**tsr Cofilin/actin-depolymerizing factor homolog in Drosophila melanogaster**

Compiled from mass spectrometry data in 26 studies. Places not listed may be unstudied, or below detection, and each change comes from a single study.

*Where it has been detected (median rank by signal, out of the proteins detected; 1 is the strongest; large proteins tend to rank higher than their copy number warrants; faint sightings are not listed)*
- embryo; no. 11 of 1600 (1 study)
- S2 cells; no. 12 of 1400 (1 study)
- S2R+ cells; no. 33 of 4200 (1 study)
- S2 cells (Drosophila melanogaster with Cricket paralysis virus); no. 16 of 750 (2 studies, 12 to 20)
- testis; no. 48 of 5700 (1 study)
- larva; no. 60 of 5100 (2 studies, 52 to 67)
- prepupa; no. 120 of 6900 (1 study)
- preblastoderm embryo extract; no. 71 of 2500 (1 study)
- head; no. 130 of 4600 (4 studies, 110 to 170)
- midgut; no. 90 of 1400 (3 studies, 83 to 100)
- whole body; no. 200 of 3100 (3 studies, 180 to 210)
- flight muscle; no. 270 of 2200 (1 study)
- female reproductive tract; no. 380 of 1700 (1 study)
- trachea; no. 270 of 700 (1 study)
- male accessory gland; no. 540 of 1500 (1 study)

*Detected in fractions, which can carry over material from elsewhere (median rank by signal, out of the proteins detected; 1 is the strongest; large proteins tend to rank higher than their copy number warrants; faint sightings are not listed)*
- L2-4 cells, membranes; no. 3 of 3900 (1 study)
- L2-4 cells, cytoplasm; no. 3 of 3300 (1 study)
- L2-4 cells, soluble nuclear extract; no. 34 of 3800 (1 study)
- L2-4 cells, chromatin; no. 45 of 3400 (1 study)
- brain, mitochondria; no. 41 of 2000 (1 study)
- L2-4 cells, final pellet; no. 130 of 3300 (1 study)
- ovarian somatic cells, chromatin; no. 130 of 690 (1 study)
- Kc167 cells, nucleus; no. 760 of 3600 (1 study)
- S2 cells, lipid droplets; no. 860 of 4100 (1 study)

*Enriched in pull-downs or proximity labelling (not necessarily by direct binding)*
- H2A.Z-FlagHA pull-down vs control pull-down [anti-FLAG pull-downs from Drosophila melanogaster ovaries]: quantified only in H2A.Z bait (n=3)
- Myc::Ecd wild-type pull-down vs mock [anti-Myc immunoprecipitates from Drosophila melanogaster S2 cells]: 2.8-fold (n=4)
- Myc::Ecd del34 pull-down vs mock [anti-Myc immunoprecipitates from Drosophila melanogaster S2 cells]: 4.6-fold (n=4)